## Otud6b, Deubiquitinase OTUD6B, Mus musculus

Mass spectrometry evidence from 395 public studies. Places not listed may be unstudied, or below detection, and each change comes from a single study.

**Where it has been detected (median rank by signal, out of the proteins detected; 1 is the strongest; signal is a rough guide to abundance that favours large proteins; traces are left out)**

MIN6 cells  rank 1100 of 8300 (1 study)
lung adenocarcinoma cells  rank 1600 of 5500 (1 study)
midbrain  rank 1600 of 5100 (1 study)
renal proximal tubule cells  rank 1000 of 2000 (1 study)
morula  rank 1500 of 4300 (2 studies, 950 to 2100)
frontal cortex  rank 1800 of 5400 (2 studies, 1600 to 2000)
Hepa 1-6 cells  rank 1900 of 6100 (2 studies, 1400 to 2400)
podocytes  rank 2100 of 7400 (1 study)
sciatic nerve  rank 2000 of 6400 (5 studies, 1600 to 2300)
quadriceps muscle  rank 1600 of 4200 (2 studies, 640 to 2600)
Pfa1 cells  rank 1600 of 4100 (1 study)
dorsal root ganglion  rank 2400 of 8800 (2 studies, 1800 to 3000)
spinal cord stem cell cultures  rank 2300 of 7700 (1 study)
primary myoblasts  rank 2000 of 6000 (1 study)
olfactory bulb  rank 1900 of 5200 (2 studies, 1500 to 2200)
pancreas  rank 2200 of 7000 (3 studies, 1600 to 3300)
late 2-cell embryo  rank 1900 of 5200 (2 studies, 930 to 3000)
lens fiber cells  rank 1300 of 2300 (1 study)
embryonic cerebral cortex  rank 2200 of 6200 (2 studies, 1300 to 3000)
neuroblastoma tumor  rank 2500 of 8200 (2 studies, 2000 to 3000)
kidney tubules  rank 2200 of 6600 (1 study)
CLU177 cells  rank 1800 of 4100 (1 study)
tenocytes  rank 2200 of 6200 (1 study)
Pfa1 embryonic fibroblasts  rank 1200 of 1900 (1 study)
C2C12 myotubes  rank 1700 of 3600 (3 studies, 1200 to 3000)
pancreatic cancer organoids  rank 2000 of 5100 (1 study)
activated CD4+ T cells  rank 2000 of 4800 (1 study)
pluripotent stem cells  rank 2400 of 7000 (1 study)
late 1-cell embryo  rank 2100 of 5200 (2 studies, 1100 to 3200)
cortical neurons (Mus musculus with West Nile virus)  rank 2000 of 4800 (1 study)
heart left ventricle  rank 2100 of 5000 (3 studies, 2000 to 3400)
blastocyst  rank 2000 of 4400 (3 studies, 1500 to 2100)
rectus femoris muscle  rank 1500 of 2700 (1 study)
soleus muscle  rank 2000 of 4500 (6 studies, 1300 to 2700)
epididymal white adipose tissue  rank 2400 of 6200 (3 studies, 1700 to 3600)
gastruloids  rank 2100 of 5000 (1 study)
astrocytes  rank 2500 of 6800 (2 studies, 2000 to 3000)
pancreatic epithelial cells  rank 2200 of 5400 (1 study)
visceral adipose tissue  rank 2400 of 6300 (2 studies, 1200 to 3600)
gastrocnemius muscle  rank 1900 of 3800 (4 studies, 1700 to 2100)
muscle-tendon junction  rank 1800 of 3400 (1 study)
neural stem cells  rank 2400 of 6000 (2 studies, 2200 to 2700)
BV-2 cells  rank 2500 of 6200 (3 studies, 530 to 3300)
cerebellum  rank 2600 of 6600 (5 studies, 1500 to 3800)
CT26 cells  rank 1500 of 2100 (1 study)
Ba/F3 cells  rank 2200 of 4900 (3 studies, 2000 to 2300)
LM3 cells  rank 2400 of 5800 (1 study)
AML12 cells  rank 2400 of 5600 (2 studies)
iKras PDAC cells  rank 2300 of 5100 (1 study)
skeletal muscle  rank 1900 of 3700 (9 studies, middle half 1600 to 2200)
peripheral nerve  rank 1800 of 2900 (1 study)
left ventricle  rank 2300 of 4800 (5 studies, 1300 to 2700)
MII oocytes  rank 2400 of 5200 (2 studies, 1200 to 3500)
C2C12 cells  rank 2500 of 6100 (2 studies, 2300 to 2800)
immortalized bone marrow-derived macrophages  rank 2200 of 4800 (4 studies, 1300 to 2900)
hippocampal neurons  rank 2800 of 7300 (2 studies, 2800 to 2900)
Th17 cells  rank 1900 of 3100 (1 study)
intestinal epithelial cells  rank 2800 of 7300 (1 study)
tibialis anterior muscle  rank 1800 of 2800 (1 study)
striatum  rank 2500 of 5700 (7 studies, 1500 to 4600)
paw skin  rank 2800 of 6900 (2 studies, 2300 to 3300)
bEnd.3 cells  rank 2500 of 5300 (2 studies, 2400 to 2500)
granulosa cells  rank 1900 of 3200 (1 study)
embryonic fibroblasts  rank 2700 of 6400 (18 studies, middle half 2400 to 3200)
heart  rank 2300 of 4500 (20 studies, middle half 1800 to 3100)
right ventricle  rank 2400 of 4900 (3 studies, 2200 to 2700)
cultured microglia  rank 2900 of 7000 (1 study)
left atrium  rank 2500 of 5300 (2 studies, 2300 to 2800)
hepatoma cells  rank 3300 of 8600 (1 study)
right atrium  rank 2600 of 5500 (2 studies, 2400 to 2900)
retinal progenitor cells  rank 2400 of 4700 (1 study)
gonadal adipose tissue  rank 2800 of 6400 (1 study)
thalamus  rank 3300 of 8800 (1 study)
embryonic stem cells  rank 2500 of 5000 (23 studies, middle half 1900 to 2900)
small cell lung cancer cells  rank 2700 of 5700 (1 study)
cytotoxic T cells  rank 2900 of 6600 (5 studies, 2300 to 3000)
subcutaneous adipose tissue  rank 2800 of 6200 (2 studies, 2000 to 3600)
pancreatic islets  rank 3100 of 7200 (4 studies, 2700 to 3500)
IMG microglial cells  rank 3200 of 7700 (2 studies, 1800 to 4600)
muscle stem cells  rank 2800 of 5900 (2 studies, 2600 to 3000)
CGR8 cells  rank 2800 of 6000 (1 study)
hematopoietic progenitor cells  rank 3000 of 6600 (1 study)
pancreatic cancer cells  rank 3100 of 7100 (1 study)
immortalized macrophages  rank 2600 of 4900 (1 study)
brown adipose tissue  rank 2800 of 6000 (3 studies, 2800 to 4000)
blood progenitor cells  rank 3300 of 8300 (1 study)
spinal cord neural stem cells  rank 2700 of 5400 (1 study)
hippocampus  rank 2700 of 5200 (17 studies, middle half 2400 to 3300)
Hoxb8 progenitor cells  rank 2600 of 4800 (1 study)
dentate gyrus  rank 2600 of 4700 (1 study)
glomeruli  rank 3700 of 9700 (1 study)
full-grown oocytes  rank 2200 of 3400 (1 study)
peritoneal macrophages  rank 3200 of 6800 (1 study)
forebrain excitatory neurons  rank 2600 of 4700 (1 study)
cerebral cortex  rank 3200 of 6800 (7 studies, 1600 to 4800)
NCU10K cells  rank 2300 of 3600 (1 study)
muscle  rank 2300 of 3500 (1 study)
CD8+ T cells  rank 3200 of 6700 (11 studies, middle half 2300 to 3700)
spinal cord  rank 2900 of 5400 (2 studies, 2100 to 3700)
diaphragm  rank 3100 of 6100 (1 study)
RAW264.7 cells  rank 2900 of 5300 (3 studies, 2300 to 2900)
mini-oocytes  rank 3100 of 6000 (1 study)
intestine  rank 3600 of 7800 (2 studies, 3500 to 3600)
cortical GFP-negative cells  rank 2700 of 4700 (1 study)
lymph node T cells  rank 3400 of 7000 (1 study)
nucleus accumbens  rank 3000 of 5400 (1 study)
E0771 cells  rank 3100 of 6000 (1 study)
T cells  rank 3500 of 7400 (1 study)
hypothalamus  rank 3300 of 6300 (5 studies, 2000 to 4200)
AML cells  rank 3100 of 5600 (1 study)
B16-F10 cells  rank 3500 of 7400 (1 study)
cortico-hippocampal neurons  rank 2500 of 3800 (1 study)
BMA3.1A7 cells  rank 3100 of 5500 (1 study)
retina  rank 3200 of 5900 (4 studies, 2400 to 3600)
lineage-negative bone marrow cells  rank 2600 of 4000 (1 study)
KPK cells  rank 2500 of 3700 (1 study)
Neuro-2a cells  rank 3600 of 7200 (2 studies, 2800 to 4300)
aorta  rank 2800 of 4600 (2 studies, 2500 to 3200)
thymus  rank 3800 of 8000 (1 study)
prefrontal cortex  rank 3300 of 6200 (3 studies, 2800 to 3800)
large intestine  rank 3600 of 7300 (1 study)
gastric epithelial cells  rank 2800 of 4400 (1 study)
gonadal white adipocytes  rank 3700 of 7600 (1 study)
macrophages  rank 3100 of 5500 (2 studies, 2800 to 3500)
head  rank 3200 of 5800 (1 study)
cardiac outflow tract  rank 3400 of 6200 (1 study)
B16 cells  rank 3200 of 5600 (1 study)
CD4+ T cells  rank 3600 of 7100 (6 studies, 3100 to 4900)
fibroblasts  rank 3900 of 7900 (1 study)
MH22a cells  rank 3400 of 6300 (1 study)
oocytes  rank 3000 of 4700 (2 studies, 2400 to 3600)
kidney  rank 3400 of 6000 (11 studies, middle half 3100 to 4700)
lung tumor  rank 3100 of 5000 (2 studies, 2800 to 3400)
Th2 cells  rank 3800 of 7200 (2 studies, 3600 to 4000)
calvarial osteoblasts  rank 3100 of 4800 (1 study)
splenic red pulp macrophages  rank 3600 of 6400 (1 study)
microglia  rank 3600 of 6300 (7 studies, 2100 to 5000)
Paneth cells (Mus musculus with Salmonella enterica)  rank 3000 of 4600 (1 study)
embryo  rank 3300 of 5400 (2 studies, 3200 to 3400)
lung fibroblasts  rank 3800 of 7100 (1 study)
ML-1 cells  rank 3800 of 7000 (1 study)
testis  rank 3900 of 7200 (3 studies, 2900 to 4300)
lung  rank 3700 of 6600 (11 studies, middle half 2500 to 4700)
NIH-3T3 cells  rank 3300 of 5300 (6 studies, 1800 to 4300)
glomerulus  rank 3600 of 6300 (3 studies, 2100 to 4100)
stomach  rank 4000 of 7700 (3 studies, 3700 to 5500)
preCFU-E bone marrow progenitors  rank 3100 of 4400 (1 study)
activated splenocytes  rank 3300 of 5000 (1 study)
ovary  rank 3900 of 6900 (2 studies, 3500 to 4200)
brain  rank 3600 of 5800 (27 studies, middle half 2700 to 3900)
bone marrow-derived macrophages  rank 3700 of 6300 (5 studies, 3100 to 4400)
cortical neurons  rank 3500 of 5500 (5 studies, 2500 to 4100)
naive CD4+ T cells  rank 3200 of 4500 (1 study)
liver  rank 3500 of 5600 (42 studies, middle half 2900 to 3700)
primary neurons  rank 4600 of 9200 (1 study)
activated B cells  rank 4200 of 7800 (2 studies, 3100 to 5300)
kidney glomerulus  rank 4500 of 8800 (1 study)
spleen  rank 4300 of 8100 (7 studies, 3700 to 5300)
MEF cells  rank 3500 of 5100 (1 study)
N9 microglia  rank 3900 of 6300 (1 study)
brain endothelial cells  rank 4000 of 6400 (2 studies, 3500 to 4400)
LLC cells  rank 3700 of 5500 (1 study)
bone marrow  rank 4400 of 7600 (2 studies, 3300 to 5400)
mIMCD3 cells  rank 3700 of 5400 (1 study)
B cells  rank 4200 of 7000 (2 studies, 3900 to 4500)
cortical astrocytes  rank 4100 of 6500 (1 study)
spermatocytes  rank 4200 of 7000 (1 study)
cancer-associated fibroblasts  rank 3800 of 5500 (1 study)
MutuDC cells  rank 4100 of 6400 (1 study)
subcutaneous white adipose tissue  rank 4000 of 6100 (3 studies, 3100 to 4500)
adipose tissue  rank 4200 of 6500 (1 study)
anterior presomitic mesoderm  rank 4600 of 7500 (1 study)
colon  rank 4800 of 8200 (4 studies, 2500 to 5400)
mast cells  rank 4400 of 6600 (1 study)
somites  rank 4800 of 7500 (1 study)
spinal cord macrophages  rank 5100 of 8400 (1 study)
posterior presomitic mesoderm  rank 5000 of 7400 (1 study)
thoracic aorta  rank 5400 of 7900 (1 study)

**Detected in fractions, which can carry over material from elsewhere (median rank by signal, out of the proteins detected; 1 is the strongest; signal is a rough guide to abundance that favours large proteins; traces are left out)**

brain and spinal cord, myelin  rank 590 of 4400 (1 study)
heart left ventricle, soluble fraction  rank 1200 of 5500 (1 study)
bone marrow, cytoplasm  rank 1900 of 7300 (1 study)
C2C12 cells, cytoplasm  rank 1900 of 6900 (1 study)

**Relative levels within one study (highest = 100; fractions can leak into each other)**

blastocyst 100, morula 89, 8-cell embryo 76, 4-cell embryo 50, down to MII oocytes 35
skeletal muscle 100, heart 58, liver 52, brain 51, down to lung 28
fractions of neural stem cells: cytosol 100, whole 56, nucleus 17

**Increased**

mouse oocytes and preimplantation embryos; 8-cell embryo vs 4-cell embryo: 1.5× (n=3)
primary B cells from mouse lymph nodes, activated in culture; LPS + IL-4 stimulation vs naive: 2.9× (n=3)
CD19+ B cells sorted from lymph nodes of adult C57BL/6 mice; LPS and IL-4 (24 h) vs naive: 1.7× (n=3)
splenic CD23+ B cells from mice, purified and stimulated in vitro; TLR9 ligand added vs none, in wild-type B cells stimulated with anti-IgM and anti-CD40: 1.3× (n=4)
splenic CD23+ B cells from mice, purified and stimulated in vitro; TLR9 ligand added vs none, in Rock1 knockout B cells stimulated with anti-IgM and anti-CD40: 1.3× (n=4)
B cells purified from lymph nodes of adult C57BL/6 mice; anti-CD40 + IL-4 (40 h) vs naive: 1.6× (n=3)
B cells purified from lymph nodes of adult C57BL/6 mice; anti-IgM + anti-CD40 (40 h) vs naive: 1.5× (n=3)
B cells purified from lymph nodes of adult C57BL/6 mice; anti-IgM + anti-CD40 + IL-4 (40 h) vs naive: 2× (n=3)
B cells purified from lymph nodes of adult C57BL/6 mice; anti-IgM + IL-4 (40 h) vs naive: 2× (n=3)
blastocysts from C57BL/6J female x PWK/PhJ male mice, cultured in vitro from 8-cell embryos vs full-grown oocytes of C57BL/6J female mice; blastocyst vs full-grown oocyte: 2.2× (n=2)
sorted CD45-intermediate B220-intermediate IgM-negative pro- and pre-B cell precursors from bone marrow of mice; leukemia with heterozygous mutant IL7R vs control pro/pre-B cells: 1.7× (n=3)
CD8+ T cells from wild-type mice; CD3/CD28 stimulation for 48 h vs not stimulated, Foxk1 knockout: 2.4× (n=4)
mouse embryonic fibroblasts and early iPSC colonies during reprogramming with Yamanaka factors; day 3 vs day 0 of reprogramming, wild-type: 1.9× (n=3)
mouse embryonic fibroblasts and early iPSC colonies during reprogramming with Yamanaka factors; day 3 vs day 0 of reprogramming, CYLD-deficient: 1.8× (n=3)
mouse embryonic stem cells (E14TG2a) differentiated towards epiblast-like cells; 48 h of epiblast-like cell induction vs untreated: 1.7× (n=4)
mouse embryonic stem cells (E14TG2a) differentiated towards epiblast-like cells; 72 h of epiblast-like cell induction vs untreated: 1.7× (n=4)
mouse E14Tg2a embryonic stem cells; epiblast-like stem cells (72 h) vs 2iL ground state: quantified only in EpiLSC (n=3)
mouse E14Tg2a embryonic stem cells; 2iL to serum/LIF for 3 days vs 2iL: quantified only in SL day 3 (n=3)
inguinal white adipose tissue of adult male C57BL/6J mice; high-fat diet-induced obesity vs chow-fed control: 2.5× (n=5)
intestinal epithelial cells isolated from the colon of mice; wild-type Citrobacter rodentium infection vs uninfected: 1.4× (n=2)
liver of mice; liver-specific Lonp1 knockout vs wild type: 1.8× (n=3)
cytoplasmic fraction of livers from 3-month-old C57BL/6 mice; hepatocyte-specific Atg7 knockout vs control: 1.9×
cultured primary mouse mast cells; IgE and IL-4 vs untreated: 1.6× (n=4)
cultured primary mouse mast cells; IgE and IL-33 vs untreated: 1.7× (n=4)
cultured primary mouse mast cells; IL-4 and IL-33 vs untreated: 2.4× (n=4)
cultured primary mouse mast cells; IgE, IL-4 and IL-33 vs untreated: 2× (n=4)
allograft tumors of mouse melanoma cells grown in C57BL/6 mice; Ndufs4 knockout vs non-targeting control: 1.5× (n=4)
mouse NIH-3T3 fibroblasts; valinomycin vs vehicle: 1.8× (n=3)

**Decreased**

splenic follicular B cells from mice, sorted and activated in culture with anti-IgM and IL-4 for 24 h; Myc knockout vs control: 1.6× (n=3)
brown adipose tissue of adult male C57BL/6J mice; diet-induced obesity (high-fat diet) vs normal chow control: quantified only in chow control (n=6)
CD8 T cells sorted from lymph nodes of P14 TCR-transgenic mice after in vitro peptide stimulation; PD184352 (2 uM) vs no inhibitor, both GP33-stimulated for 24 h: 2× (n=3)
EpCAM+ colonic epithelial cells sorted from distal colon of C57BL/6 mice; CRM12 C. rodentium-attached cells (6 dpi) vs uninfected: 1.9× (n=3)
EpCAM+ colonic epithelial cells sorted from distal colon of C57BL/6 mice; C. rodentium-attached vs non-attached cells, CRM12 infection at 6 dpi: 2.1× (n=3)
mouse embryonic fibroblasts and early iPSC colonies during reprogramming with Yamanaka factors; CYLD-deficient vs wild-type, day 3 of reprogramming: 1.6× (n=3)
mouse embryonic fibroblasts and early iPSC colonies during reprogramming with Yamanaka factors; CYLD-deficient vs wild-type, day 4 of reprogramming: 1.7× (n=3)
neutrophils differentiated from mouse Hoxb8 cells for 4 days vs mouse Hoxb8 cell-derived progenitors, before differentiation; day 4 neutrophils vs day 0 progenitors, control cells: quantified only in d0 control (n=3)
cytoplasmic fraction of livers from 3-month-old C57BL/6 mice; p62 T352A knock-in vs p62 wild type, both with hepatocyte Atg7 knockout: 1.8×
mouse embryonic fibroblast (MEF) cells; osmotic stress (sucrose 450 mosm/L, 24 h) vs control medium, both Bpgm knockdown: 1.7× (n=5)
oocytes isolated from mouse ovaries; postnatal day 15 vs day 10: 2.5× (n=6)
pancreatic islets of female mice; beta-cell Vps41 knockout vs floxed control: 1.9× (n=3)
primary hepatocytes isolated from liver of adult male C57BL/6NTac mice and 2D-cultured vs liver of adult male C57BL/6NTac mice; 24 h 2D culture of primary hepatocytes vs whole liver: 3.4× (n=8)
sorted male germ cells from mouse testis; zygotene vs leptotene spermatocytes: 1.9× (n=3)

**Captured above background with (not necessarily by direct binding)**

streptavidin pull-downs of biotin-tetrazine clicked proteins from mouse DC2.4 dendritic cells; 10 µM sterculic acid vs vehicle, no LPS: quantified only in sterculic acid (n=3)

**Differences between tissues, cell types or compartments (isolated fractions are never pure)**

Mus musculus; kidney vs brain: 1.4× lower (n=2)
mouse neural stem cells; nucleus vs whole cell input: 3.3× lower (n=4)
mouse neural stem cells; nucleus vs cytosol: 5.8× lower (n=4)
soleus muscle of mice, dissected into parts; tendon vs central muscle: 5.7× lower (n=4)
soleus muscle of mice, dissected into parts; tendon vs muscle-tendon junction: 4.9× lower (n=4)